== Arabidopsis thaliana OBAP1A (Oil body-associated protein 1A) ==

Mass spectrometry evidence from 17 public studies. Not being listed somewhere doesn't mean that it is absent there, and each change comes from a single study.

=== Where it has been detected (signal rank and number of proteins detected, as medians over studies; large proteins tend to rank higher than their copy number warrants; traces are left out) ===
• seed  #18 of 1400 (3 studies, 15 to 23)
• dry seed  #28 of 2800 (1 study)
• seedling  #240 of 4000 (7 studies, 120 to 2100)

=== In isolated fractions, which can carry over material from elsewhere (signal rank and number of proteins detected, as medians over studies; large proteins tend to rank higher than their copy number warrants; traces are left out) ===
• seed, monosomes  #120 of 6300 (1 study)
• seed, polysomes  #120 of 5300 (1 study)
• hypocotyl, cytosol  #110 of 2900 (1 study)
• germinating seed, heat-stable proteome  #150 of 490 (1 study)
• hypocotyl, membranes  #260 of 910 (1 study)

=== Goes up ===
• seeds of Arabidopsis thaliana accession Cvi-0 vs seeds of Arabidopsis thaliana accession Col-0; Cvi-0 vs Col-0, imbibed seeds, monosomal fraction: 5.1x (n=3)
• seeds of Arabidopsis thaliana accession Cvi-0 vs seeds of Arabidopsis thaliana accession Col-0; Cvi-0 vs Col-0, imbibed seeds, polysomal fraction: 3.2x (n=3)
• Arabidopsis thaliana plants; carbon starvation vs control with carbon, in atg5 knockout: 2.3x (n=4)
• Arabidopsis thaliana plants; nitrogen starvation vs control with nitrogen, in atg5 knockout: 1.5x (n=4)
• Arabidopsis thaliana plants; carbon starvation vs control with carbon, in atg7 knockout: 1.7x (n=4)
• Arabidopsis thaliana plants; nitrogen starvation vs control with nitrogen, in atg7 knockout: 1.6x (n=4); this study has 2 more such comparisons

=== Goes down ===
• dry seeds of Arabidopsis thaliana; YFP-AFP2 overexpression vs dwa1 dwa2 double mutant, both in dwa1 dwa2 background: 2.1x (n=3)
• seeds of Arabidopsis thaliana Col-0; 48 h vs 26 h after imbibition: 2.1x (n=3)
• seeds of Arabidopsis thaliana accession Col-0; imbibed (48 h) vs after-ripened seeds, monosomal fraction: 3x (n=3)
• seeds of Arabidopsis thaliana accession Col-0; imbibed (48 h) vs freshly harvested seeds, polysomal fraction: 3.8x (n=3)
• whole seedlings of Arabidopsis thaliana Col-0 grown 3 days in the dark; 24 h white light vs 0 h (etiolated): 1.8x (n=3)
• whole seedlings of Arabidopsis thaliana Col-0 grown 3 days in the dark; 48 h white light vs 0 h (etiolated): 2.2x (n=3)
• whole seedlings of Arabidopsis thaliana Col-0 grown 3 days in the dark; 72 h white light vs 0 h (etiolated): 4.2x (n=3)
• whole seedlings of Arabidopsis thaliana Col-0 grown 3 days in the dark; 96 h white light vs 0 h (etiolated): 5.8x (n=3)
• 3-day-old Arabidopsis thaliana seedlings; heterozygous uS10c deletion vs wild type: 2x (n=3)
• 6-day-old Arabidopsis thaliana gun1-102 mutant seedlings; lincomycin vs untreated, in gun1-102 mutant: 2x (n=3)

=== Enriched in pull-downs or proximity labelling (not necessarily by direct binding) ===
• streptavidin pull-downs of biotinylated proteins from 4-day-old Arabidopsis thaliana seedlings; PNET1-TurboID pull-down vs wild type: quantified only in PNET1-TurboID (n=2)
• streptavidin pull-downs from 5-day-old Arabidopsis thaliana whole seedlings; TurboID-YFP-LTI6b pull-down vs no-bait background control, in Col-0: quantified only in Col-0 LTI6b bait (n=3)
• streptavidin pull-downs from biotin-treated Col-0 seedlings expressing TurboID-YFP-LTI6b vs streptavidin pull-downs from biotin-treated Col-0 seedlings without TurboID construct; TurboID-YFP-LTI6b pull-down vs untagged Col-0 background: quantified only in LTI6b in Col-0 (n=3)
• streptavidin pull-downs from biotin-treated rhm1-1 mutant seedlings expressing TurboID-YFP-LTI6b vs streptavidin pull-downs from biotin-treated rhm1-1 mutant seedlings without TurboID construct; TurboID-YFP-LTI6b pull-down vs untagged rhm1-1 background: quantified only in LTI6b in rhm1-1 (n=3)
• streptavidin pull-downs of biotinylated proteins from five-day-old Arabidopsis thaliana seedlings; TurboID-YFP-REM1.2 vs Col-0 without TurboID, both in control medium: quantified only in REM1.2 control (n=3)